# Proteome of Vero E6 monkey kidney cells 24 hours after SARS-CoV-2 infection [1-245 of 6137]

Vero E6 African green monkey kidney cells were briefly pretreated with vehicle (DMSO) and infected with SARS-CoV-2 for 24 hours, and whole-cell protein was measured. The cells cannot make type I interferon, which lets the virus replicate to high levels.

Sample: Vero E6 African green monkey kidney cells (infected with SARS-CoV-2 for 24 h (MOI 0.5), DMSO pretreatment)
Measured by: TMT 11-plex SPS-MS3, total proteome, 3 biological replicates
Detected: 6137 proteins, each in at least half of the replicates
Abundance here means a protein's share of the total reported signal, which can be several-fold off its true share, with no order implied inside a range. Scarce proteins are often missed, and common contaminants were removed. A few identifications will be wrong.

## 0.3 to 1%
Gene,Protein
rep,Replicase polyprotein 1ab

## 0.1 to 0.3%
Gene or accession,Description,Matched species
A0A0D9QY94,L-lactate dehydrogenase,Chlorocebus sabaeus
A0A0D9RDR4,Glyceraldehyde-3-phosphate dehydrogenase,Chlorocebus sabaeus
A0A0D9RKP7,PPR_long domain-containing protein,Chlorocebus sabaeus
A0A0D9SBD1,Pyruvate kinase,Chlorocebus sabaeus
A0A0D9SC15,Thioredoxin,Chlorocebus sabaeus
AHNAK,AHNAK nucleoprotein,Chlorocebus sabaeus
ATP5F1B,ATP synthase subunit beta,Chlorocebus sabaeus
CCT6A,Chaperonin containing TCP1 subunit 6A,Chlorocebus sabaeus
CCT8,Chaperonin containing TCP1 subunit 8,Chlorocebus sabaeus
DHX9,DExH-box helicase 9,Chlorocebus sabaeus
DYNC1H1,Dynein cytoplasmic 1 heavy chain 1,Chlorocebus sabaeus
EEF2,Eukaryotic translation elongation factor 2,Chlorocebus sabaeus
ENO1,Enolase 1,Chlorocebus sabaeus
EPRS,Glutamyl-prolyl-tRNA synthetase,Chlorocebus sabaeus
FLNA,Filamin A,Chlorocebus sabaeus
FLNC,Filamin C,Chlorocebus sabaeus
HIST1H1D,Histone cluster 1 H1 family member d,Chlorocebus sabaeus
HSP90AB1,Heat shock protein 90 alpha family class B member 1,Chlorocebus sabaeus
HSPA5,Heat shock protein family A (Hsp70) member 5,Chlorocebus sabaeus
HSPA8,Heat shock protein family A (Hsp70) member 8,Chlorocebus sabaeus
IQGAP1,IQ motif containing GTPase activating protein 1,Chlorocebus sabaeus
MAP4,Microtubule-associated protein,Chlorocebus sabaeus
MDH2,Malate dehydrogenase 2,Chlorocebus sabaeus
MYH10,Myosin heavy chain 10,Chlorocebus sabaeus
MYH9,Myosin heavy chain 9,Chlorocebus sabaeus
N,Nucleoprotein,Severe acute respiratory syndrome coronavirus 2
NPM1,Nucleophosmin 1,Chlorocebus sabaeus
PDIA4,Protein disulfide-isomerase A4,Chlorocebus sabaeus
PLEC,Plectin,Chlorocebus sabaeus
PPIA,Peptidyl-prolyl cis-trans isomerase,Chlorocebus sabaeus
PRKDC,"Protein kinase, DNA-activated, catalytic subunit",Chlorocebus sabaeus
S,Spike glycoprotein,Severe acute respiratory syndrome coronavirus 2
SLC25A5,Solute carrier family 25 member 5,Chlorocebus sabaeus
SPTAN1,"Spectrin alpha, non-erythrocytic 1",Chlorocebus sabaeus
SPTBN1,Spectrin beta chain,Chlorocebus sabaeus
TCP1,T-complex 1,Chlorocebus sabaeus
TKT,Transketolase,Chlorocebus sabaeus
TUBA1A,Tubulin alpha chain,Chlorocebus sabaeus
TUBB3,Tubulin beta chain,Chlorocebus sabaeus
VCL,Vinculin,Chlorocebus sabaeus
XRCC5,X-ray repair cross-complementing protein 5,Chlorocebus sabaeus

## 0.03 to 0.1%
Id,Name,Organism
9b,ORF9b protein,Severe acute respiratory syndrome coronavirus 2
A0A0D9QXA1,"ATP synthase subunit d, mitochondrial",Chlorocebus sabaeus
A0A0D9QYW2,Proliferation-associated 2G4,Chlorocebus sabaeus
A0A0D9R5V2,Nucleolar RNA helicase 2,Chlorocebus sabaeus
A0A0D9RFF7,40S ribosomal protein S4,Chlorocebus sabaeus
A0A0D9RMB4,Large ribosomal subunit protein uL30,Chlorocebus sabaeus
A0A0D9RN36,60S ribosomal protein L29,Chlorocebus sabaeus
A0A0D9RXA3,Ribosomal_L7Ae domain-containing protein,Chlorocebus sabaeus
A0A0D9S3H8,Heterogeneous nuclear ribonucleoprotein A/B,Chlorocebus sabaeus
A0A0D9S4E1,Phosphatidylethanolamine-binding protein 1,Chlorocebus sabaeus
A0A0D9S5M6,Interleukin enhancer-binding factor 2,Chlorocebus sabaeus
A0A0D9S5R0,S_100 domain-containing protein,Chlorocebus sabaeus
A0A0D9S9Z6,Ribosomal_L23eN domain-containing protein,Chlorocebus sabaeus
A0A0D9SA62,Peptidyl-prolyl cis-trans isomerase,Chlorocebus sabaeus
A0A0D9SAI6,Peptidyl-prolyl cis-trans isomerase D,Chlorocebus sabaeus
A0A0D9SB72,Large ribosomal subunit protein uL11,Chlorocebus sabaeus
A0A0D9SB94,High mobility group protein B1,Chlorocebus sabaeus
A0A0D9SBE5,Large ribosomal subunit protein uL3,Chlorocebus sabaeus
A0A0D9SC26,Large ribosomal subunit protein uL22,Chlorocebus sabaeus
A0A0D9SCC3,AAA domain-containing protein,Chlorocebus sabaeus
A0A0D9SDH4,60S ribosomal protein L6,Chlorocebus sabaeus
A0A0D9SDL6,Small ribosomal subunit protein eS17,Chlorocebus sabaeus
A0A0D9SE43,Non-histone chromosomal protein HMG-17,Chlorocebus sabaeus
A0A0D9SEF0,Ribosomal_L18e/L15P domain-containing protein,Chlorocebus sabaeus
ACLY,ATP citrate lyase,Chlorocebus sabaeus
ACTA1,"Actin alpha 1, skeletal muscle",Chlorocebus sabaeus
ACTN1,Actinin alpha 1,Chlorocebus sabaeus
ADH5,S-(hydroxymethyl)glutathione dehydrogenase,Chlorocebus sabaeus
AHCY,Adenosylhomocysteinase,Chlorocebus sabaeus
AKAP12,A-kinase anchoring protein 12,Chlorocebus sabaeus
AKR1B1,Aldo-keto reductase family 1 member B,Chlorocebus sabaeus
ALDH1A1,Aldehyde dehydrogenase 1 family member A1,Chlorocebus sabaeus
ALDOA,Fructose-bisphosphate aldolase,Chlorocebus sabaeus
ALYREF,Aly/REF export factor,Chlorocebus sabaeus
ANXA1,Annexin,Chlorocebus sabaeus
ANXA4,Annexin,Chlorocebus sabaeus
ANXA5,Annexin,Chlorocebus sabaeus
AP2B1,AP complex subunit beta,Chlorocebus sabaeus
ARPC5,Actin-related protein 2/3 complex subunit 5,Chlorocebus sabaeus
ATP1A1,Sodium/potassium-transporting ATPase subunit alpha,Chlorocebus sabaeus
ATP2A2,Calcium-transporting ATPase,Chlorocebus sabaeus
ATP5F1A,ATP synthase subunit alpha,Chlorocebus sabaeus
BAZ1B,Bromodomain adjacent to zinc finger domain 1B,Chlorocebus sabaeus
BLVRA,Biliverdin reductase A,Chlorocebus sabaeus
CALR,Calreticulin,Chlorocebus sabaeus
CAND1,Cullin associated and neddylation dissociated 1,Chlorocebus sabaeus
CANX,Calnexin,Chlorocebus sabaeus
CAP1,Adenylyl cyclase-associated protein,Chlorocebus sabaeus
CBX3,Chromobox 3,Chlorocebus sabaeus
CCAR2,Cell cycle and apoptosis regulator 2,Chlorocebus sabaeus
CCT2,Chaperonin containing TCP1 subunit 2,Chlorocebus sabaeus
CCT3,T-complex protein 1 subunit gamma,Chlorocebus sabaeus
CCT5,Chaperonin containing TCP1 subunit 5,Chlorocebus sabaeus
CCT7,T-complex protein 1 subunit eta,Chlorocebus sabaeus
CDC37,Cell division cycle 37,Chlorocebus sabaeus
CDH17,Cadherin 17,Chlorocebus sabaeus
CLTC,Clathrin heavy chain,Chlorocebus sabaeus
COPA,Coatomer subunit alpha,Chlorocebus sabaeus
CSE1L,Chromosome segregation 1 like,Chlorocebus sabaeus
CTTN,Cortactin,Chlorocebus sabaeus
DARS,Aspartyl-tRNA synthetase,Chlorocebus sabaeus
DBNL,Drebrin like,Chlorocebus sabaeus
DDB1,Damage specific DNA binding protein 1,Chlorocebus sabaeus
DDX17,DEAD-box helicase 17,Chlorocebus sabaeus
DDX19B,DEAD-box helicase 19B,Chlorocebus sabaeus
DDX5,DEAD-box helicase 5,Chlorocebus sabaeus
DHX15,DEAH-box helicase 15,Chlorocebus sabaeus
DHX30,DExH-box helicase 30,Chlorocebus sabaeus
DNAJC13,DnaJ heat shock protein family (Hsp40) member C13,Chlorocebus sabaeus
DYNC1I2,Dynein cytoplasmic 1 intermediate chain 2,Chlorocebus sabaeus
ECPAS,Ecm29 proteasome adaptor and scaffold,Chlorocebus sabaeus
EEF1A1,Elongation factor 1-alpha,Chlorocebus sabaeus
EEF1G,Eukaryotic translation elongation factor 1 gamma,Chlorocebus sabaeus
EFHD2,EF-hand domain family member D2,Chlorocebus sabaeus
EFTUD2,Elongation factor Tu GTP binding domain containing 2,Chlorocebus sabaeus
EIF4A1,Eukaryotic translation initiation factor 4A1,Chlorocebus sabaeus
EIF4G1,Eukaryotic translation initiation factor 4 gamma 1,Chlorocebus sabaeus
FASN,Fatty acid synthase,Chlorocebus sabaeus
FAU,40S ribosomal protein S30,Chlorocebus sabaeus
FEN1,Flap endonuclease 1,Chlorocebus sabaeus
FH,Fumarate hydratase,Chlorocebus sabaeus
FHL2,Four and a half LIM domains 2,Chlorocebus sabaeus
FLNB,Filamin B,Chlorocebus sabaeus
G6PD,Glucose-6-phosphate 1-dehydrogenase,Chlorocebus sabaeus
GARS,Glycyl-tRNA synthetase,Chlorocebus sabaeus
GART,Trifunctional purine biosynthetic protein adenosine-3,Chlorocebus sabaeus
GCN1,GCN1 activator of EIF2AK4,Chlorocebus sabaeus
GDI2,Rab GDP dissociation inhibitor,Chlorocebus sabaeus
GEMIN5,Gem nuclear organelle associated protein 5,Chlorocebus sabaeus
GLS,Glutaminase,Chlorocebus sabaeus
GPI,Glucose-6-phosphate isomerase,Chlorocebus sabaeus
GSPT1,G1 to S phase transition 1,Chlorocebus sabaeus
H2AFX,Histone H2A,Chlorocebus sabaeus
HDGFL2,HDGF like 2,Chlorocebus sabaeus
HDLBP,High density lipoprotein binding protein,Chlorocebus sabaeus
HEATR1,HEAT repeat containing 1,Chlorocebus sabaeus
HINT1,Histidine triad nucleotide binding protein 1,Chlorocebus sabaeus
HIST1H2BD,Histone H2B,Chlorocebus sabaeus
HIST3H2BB,Histone H2B,Chlorocebus sabaeus
HNRNPA1,Heterogeneous nuclear ribonucleoprotein A1,Chlorocebus sabaeus
HNRNPD,Heterogeneous nuclear ribonucleoprotein D,Chlorocebus sabaeus
HNRNPL,Heterogeneous nuclear ribonucleoprotein L,Chlorocebus sabaeus
HNRNPM,Heterogeneous nuclear ribonucleoprotein M,Chlorocebus sabaeus
HNRNPU,Heterogeneous nuclear ribonucleoprotein U,Chlorocebus sabaeus
HSP90B1,Heat shock protein 90 beta family member 1,Chlorocebus sabaeus
HSPA4,Heat shock protein family A (Hsp70) member 4,Chlorocebus sabaeus
HSPA9,Heat shock protein family A (Hsp70) member 9,Chlorocebus sabaeus
HSPD1,Heat shock protein family D (Hsp60) member 1,Chlorocebus sabaeus
HYOU1,Hypoxia up-regulated 1,Chlorocebus sabaeus
IARS,Isoleucyl-tRNA synthetase,Chlorocebus sabaeus
IDH1,Isocitrate dehydrogenase,Chlorocebus sabaeus
ILF3,Interleukin enhancer binding factor 3,Chlorocebus sabaeus
IMPDH,Inosine-5'-monophosphate dehydrogenase,Chlorocebus sabaeus
IPO5,Importin 5,Chlorocebus sabaeus
ITGAV,Integrin subunit alpha V,Chlorocebus sabaeus
KIF5B,Kinesin-like protein,Chlorocebus sabaeus
KTN1,Kinectin 1,Chlorocebus sabaeus
LAP3,Leucine aminopeptidase 3,Chlorocebus sabaeus
LDHB,L-lactate dehydrogenase,Chlorocebus sabaeus
LGALS1,Galectin,Chlorocebus sabaeus
LMNA,Lamin A/C,Chlorocebus sabaeus
LONP1,"Lon protease homolog, mitochondrial",Chlorocebus sabaeus
MACF1,Microtubule actin crosslinking factor 1,Chlorocebus sabaeus
MAP1B,Microtubule associated protein 1B,Chlorocebus sabaeus
MKI67,Marker of proliferation Ki-67,Chlorocebus sabaeus
MYOF,Myoferlin,Chlorocebus sabaeus
NAA10,"N(alpha)-acetyltransferase 10, NatA catalytic subunit",Chlorocebus sabaeus
NCL,Nucleolin,Chlorocebus sabaeus
NME2,Nucleoside diphosphate kinase,Chlorocebus sabaeus
NPEPPS,Aminopeptidase,Chlorocebus sabaeus
NUMA1,Nuclear mitotic apparatus protein 1,Chlorocebus sabaeus
P4HB,Protein disulfide-isomerase,Chlorocebus sabaeus
PABPC4,Polyadenylate-binding protein,Chlorocebus sabaeus
PCNA,Proliferating cell nuclear antigen,Chlorocebus sabaeus
PDCD6IP,BRO1 domain-containing protein,Chlorocebus sabaeus
PDIA3,Protein disulfide-isomerase,Chlorocebus sabaeus
PGK2,Phosphoglycerate kinase,Chlorocebus sabaeus
PHLDB1,Pleckstrin homology like domain family B member 1,Chlorocebus sabaeus
PPA1,Pyrophosphatase (inorganic) 1,Chlorocebus sabaeus
PPP1CA,Serine/threonine-protein phosphatase,Chlorocebus sabaeus
PPP1R12A,Protein phosphatase 1 regulatory subunit,Chlorocebus sabaeus
PPP2R1A,Protein phosphatase 2 scaffold subunit Aalpha,Chlorocebus sabaeus
PRDX1,Peroxiredoxin 1,Chlorocebus sabaeus
PRDX5,Peroxiredoxin,Chlorocebus sabaeus
PSIP1,PC4 and SFRS1 interacting protein 1,Chlorocebus sabaeus
PSMA6,Proteasome subunit alpha type,Chlorocebus sabaeus
PSMD1,26S proteasome non-ATPase regulatory subunit 1,Chlorocebus sabaeus
PSMD11,"Proteasome 26S subunit, non-ATPase 11",Chlorocebus sabaeus
PTBP1,Polypyrimidine tract binding protein 1,Chlorocebus sabaeus
RACK1,Receptor for activated C kinase 1,Chlorocebus sabaeus
RANBP2,RAN binding protein 2,Chlorocebus sabaeus
RANGAP1,Ran GTPase activating protein 1,Chlorocebus sabaeus
RAP1B,Uncharacterized protein,Chlorocebus sabaeus
RNF213,Ring finger protein 213,Chlorocebus sabaeus
RPL10A,Ribosomal protein,Chlorocebus sabaeus
RPL27,60S ribosomal protein L27,Chlorocebus sabaeus
RPN1,Dolichyl-diphosphooligosaccharide--protein glycosyltransferase subunit 1,Chlorocebus sabaeus
RPS12,40S ribosomal protein S12,Chlorocebus sabaeus
RPS16,Ribosomal protein S16,Chlorocebus sabaeus
RPS2,S5 DRBM domain-containing protein,Chlorocebus sabaeus
RPS27A,Ubiquitin-like domain-containing protein,Chlorocebus sabaeus
RPS3,Ribosomal protein S3,Chlorocebus sabaeus
RPS3A,40S ribosomal protein S3a,Chlorocebus sabaeus
RPS7,40S ribosomal protein S7,Chlorocebus sabaeus
RRBP1,Ribosome binding protein 1,Chlorocebus sabaeus
RSL1D1,Ribosomal L1 domain containing 1,Chlorocebus sabaeus
RTCB,RNA-splicing ligase RtcB homolog,Chlorocebus sabaeus
RUVBL1,RuvB-like helicase,Chlorocebus sabaeus
SAE1,SUMO1 activating enzyme subunit 1,Chlorocebus sabaeus
SEC23IP,SEC23 interacting protein,Chlorocebus sabaeus
SEPTIN7,Septin 7,Chlorocebus sabaeus
SEPTIN8,Septin 8,Chlorocebus sabaeus
SEPTIN9,Septin 9,Chlorocebus sabaeus
SERBP1,SERPINE1 mRNA binding protein 1,Chlorocebus sabaeus
SLC25A3,Solute carrier family 25 member 3,Chlorocebus sabaeus
SLC3A2,Solute carrier family 3 member 2,Chlorocebus sabaeus
SMC1A,Structural maintenance of chromosomes 1A,Chlorocebus sabaeus
SNRNP200,Small nuclear ribonucleoprotein U5 subunit 200,Chlorocebus sabaeus
SNW1,SNW domain containing 1,Chlorocebus sabaeus
SNX6,Sorting nexin 6,Chlorocebus sabaeus
SSB,Small RNA binding exonuclease protection factor La,Chlorocebus sabaeus
STIP1,Stress induced phosphoprotein 1,Chlorocebus sabaeus
STRAP,Serine/threonine kinase receptor associated protein,Chlorocebus sabaeus
SYNCRIP,Synaptotagmin binding cytoplasmic RNA interacting protein,Chlorocebus sabaeus
SYNE2,Spectrin repeat containing nuclear envelope protein 2,Chlorocebus sabaeus
TALDO1,Transaldolase,Chlorocebus sabaeus
TARS,Threonyl-tRNA synthetase,Chlorocebus sabaeus
TCOF1,Treacle ribosome biogenesis factor 1,Chlorocebus sabaeus
TFRC,Transferrin receptor,Chlorocebus sabaeus
TIMM44,Mitochondrial import inner membrane translocase subunit TIM44,Chlorocebus sabaeus
TLN1,Talin 1,Chlorocebus sabaeus
TPT1,"Tumor protein, translationally-controlled 1",Chlorocebus sabaeus
TRIM28,Tripartite motif containing 28,Chlorocebus sabaeus
TUBB4B,Tubulin beta chain,Chlorocebus sabaeus
TUBB6,Tubulin beta chain,Chlorocebus sabaeus
TWF1,Twinfilin actin binding protein 1,Chlorocebus sabaeus
UBA2,SUMO-activating enzyme subunit 2,Chlorocebus sabaeus
USP9X,Ubiquitin specific peptidase 9 X-linked,Chlorocebus sabaeus
VIM,Vimentin,Chlorocebus sabaeus
WDR1,WD repeat domain 1,Chlorocebus sabaeus
XRCC6,X-ray repair cross complementing 6,Chlorocebus sabaeus
YARS,Tyrosine--tRNA ligase,Chlorocebus sabaeus
YWHAZ,14_3_3 domain-containing protein,Chlorocebus sabaeus

The viral replicase polyprotein 1ab is the most abundant protein detected, and the nucleocapsid (N) and spike (S) proteins also rank among the top dozen. This reflects a heavy viral burden at this time point. The host proteins at the top are largely the same cytoskeletal, chaperone and glycolytic proteins as in uninfected Vero cells.